Title: Dynein-1, subspecies f (CHLRE_12g484250v5), Chlamydomonas reinhardtii

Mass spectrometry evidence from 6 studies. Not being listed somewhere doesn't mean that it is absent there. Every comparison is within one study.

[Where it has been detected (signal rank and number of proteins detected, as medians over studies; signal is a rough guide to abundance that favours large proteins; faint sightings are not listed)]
cultured cells  rank 1400 of 4400 (4 studies, 570 to 2800)

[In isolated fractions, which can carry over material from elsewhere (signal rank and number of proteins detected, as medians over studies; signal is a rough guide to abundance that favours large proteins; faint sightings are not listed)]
cultured cells, cilia  rank 7 of 820 (1 study)
cilia  rank 54 of 1100 (1 study)